## Cricetulus griseus Protein S100 (H671_1g3381) [G3HUU6]

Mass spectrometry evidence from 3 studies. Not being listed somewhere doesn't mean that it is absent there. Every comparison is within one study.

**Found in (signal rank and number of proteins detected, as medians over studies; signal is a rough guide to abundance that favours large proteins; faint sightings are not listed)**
CHO cells  rank 64 of 1100 (1 study)
V79 cells  rank 900 of 2200 (1 study)

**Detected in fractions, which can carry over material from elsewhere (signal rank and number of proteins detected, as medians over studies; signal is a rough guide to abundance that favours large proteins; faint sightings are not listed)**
CHO cells, subcellular fractions pooled  rank 360 of 4600 (1 study)